Title: Fiz1 – Flt3-interacting zinc finger protein 1, Mus musculus

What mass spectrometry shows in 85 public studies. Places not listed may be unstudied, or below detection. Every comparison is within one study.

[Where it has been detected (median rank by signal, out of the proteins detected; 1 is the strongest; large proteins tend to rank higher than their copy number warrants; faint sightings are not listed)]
T-cell blasts; no. 1500 of 4100 (1 study)
immortalized macrophages; no. 2000 of 4900 (1 study)
blood myeloid cells; no. 2500 of 6000 (1 study)
cortical neurons; no. 2500 of 6200 (2 studies, 1800 to 3200)
naive CD4+ T cells; no. 2300 of 4500 (1 study)
embryonic stem cells; no. 2600 of 5400 (16 studies, middle half 2500 to 3100)
intestinal crypts; no. 2400 of 4100 (1 study)
blood progenitor cells; no. 3400 of 8300 (1 study)
retina; no. 2900 of 6100 (5 studies, 2200 to 3400)
inhibitory forebrain neurons; no. 2500 of 3800 (1 study)
hematopoietic progenitor cells; no. 3300 of 6600 (1 study)
activated CD4+ T cells; no. 2900 of 4800 (1 study)
hepatoma cells; no. 3900 of 8600 (1 study)
embryonic cerebral cortex; no. 3300 of 6200 (2 studies, 3100 to 3500)
Hepa 1-6 cells; no. 3800 of 7800 (1 study)
CGR8 cells; no. 3400 of 6000 (1 study)
retinal progenitor cells; no. 3000 of 4700 (1 study)
pluripotent stem cells; no. 3700 of 7000 (1 study)
posterior presomitic mesoderm; no. 4100 of 7400 (1 study)
immortalized bone marrow-derived macrophages; no. 3600 of 5700 (2 studies, 3100 to 4100)
BMA3.1A7 cells; no. 3600 of 5500 (1 study)
kidney; no. 4000 of 6800 (1 study)
J774A.1 cells; no. 3800 of 5900 (1 study)
microglia; no. 4100 of 7000 (3 studies, 4100 to 5500)
bone marrow inflammatory monocytes; no. 4100 of 6700 (1 study)
CD4+ T cells; no. 4200 of 7100 (6 studies, 3200 to 4500)
small cell lung cancer cells; no. 3800 of 5700 (1 study)
neuroblastoma tumor; no. 4600 of 8200 (2 studies, 4300 to 4900)
activated B cells; no. 4500 of 7800 (2 studies, 4500 to 4600)
mast cells; no. 4200 of 6600 (1 study)
pelvis; no. 4100 of 6100 (1 study)
femur; no. 4200 of 6200 (1 study)
somites; no. 4600 of 7500 (1 study)
forearm bone; no. 4300 of 6400 (1 study)
Neuro-2a cells; no. 4600 of 7200 (2 studies, 4400 to 4800)
B cells; no. 4500 of 7000 (2 studies, 4400 to 4700)
CD8+ T cells; no. 4600 of 7100 (5 studies, 4400 to 4800)
thymus; no. 4900 of 8000 (1 study)
Th2 cells; no. 4600 of 7100 (1 study)
IMG microglial cells; no. 4900 of 7700 (2 studies, 4100 to 5600)
glomeruli; no. 5500 of 9700 (1 study)
anterior presomitic mesoderm; no. 4900 of 7500 (1 study)
primary neurons; no. 5500 of 9200 (1 study)
pancreatic cancer cells; no. 4900 of 7100 (1 study)
spinal cord macrophages; no. 5800 of 8400 (1 study)

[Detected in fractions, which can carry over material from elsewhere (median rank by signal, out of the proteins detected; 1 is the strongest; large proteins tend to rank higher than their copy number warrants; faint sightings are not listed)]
embryonic stem cells, chromatin; no. 1200 of 6100 (2 studies, 1000 to 1400)
embryonic stem cells, nucleus; no. 1400 of 6700 (1 study)

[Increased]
mouse C3H10T1/2 cells; Acly shRNA knockdown vs control: 1.9x (n=3)
decellularized extracellular matrix of colon from mice; DSS colitis day 80 vs healthy: 1.9x (n=5)
mouse E14Tg2a embryonic stem cells; CHIR99021 only (PD0325901 withdrawn) for 1 day vs 2iL: 2x (n=3)
mouse Hepa1-6 hepatoma cells; 6-AN/Cys@ZIF-8 (24 h) vs untreated: 2x (n=4)
immortalized mouse macrophages (wild type); LPS (6 h) vs untreated: 3.1x (n=3)
immortalized mouse macrophages with CRISPR MARCKS knockout; LPS (6 h) vs untreated, in MARCKS knockout cells: 5.6x (n=3)
immortalized mouse macrophages with CRISPR MARCKS knockout; LPS (24 h) vs untreated, in MARCKS knockout cells: 3.6x (n=3)

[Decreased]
secreted proteins in concentrated culture supernatant of mouse 9091 pancreatic cancer cells; trametinib plus nintedanib (3 days) vs untreated: 1.6x (n=3)
secreted proteins in concentrated culture supernatant of mouse 9091 pancreatic cancer cells; trametinib plus nintedanib (7 days) vs untreated: 1.6x (n=3)
sorted CD45-intermediate B220-intermediate IgM-negative pro- and pre-B cell precursors from bone marrow of mice; leukemia with heterozygous mutant IL7R vs control pro/pre-B cells: 1.6x (n=3)
mouse embryonic fibroblasts and early iPSC colonies during reprogramming with Yamanaka factors; CYLD-deficient vs wild-type, day 3 of reprogramming: 1.8x (n=3)
mouse E14Tg2a embryonic stem cells; 2iL to serum/LIF for 3 days vs 2iL: 1.7x (n=3)
cultured primary mouse mast cells; IgE, IL-4 and IL-33 vs untreated: 2x (n=4)

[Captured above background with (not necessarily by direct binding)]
streptavidin pull-downs from mouse cells expressing ectromelia virus C15 protein constructs; C15-TurboID proximity labeling vs 802-TurboID control: 2.1x (n=5)
nuclear extracts of mouse embryonic stem cells incubated with beads; Klf2 pull-down vs control pull-down: 2.7x (n=2, technical repeats)
streptavidin pull-downs from mouse embryonic stem cells stably expressing BirA* fusion proteins; BirA*-LSD1 pull-down vs BirA*-NLS, before retinoic acid: 3.1x (n=4)
streptavidin pull-downs from mouse embryonic stem cells stably expressing BirA* fusion proteins; BirA*-LSD1 pull-down vs BirA*-NLS, retinoic acid for 24 h: 3.4x (n=4)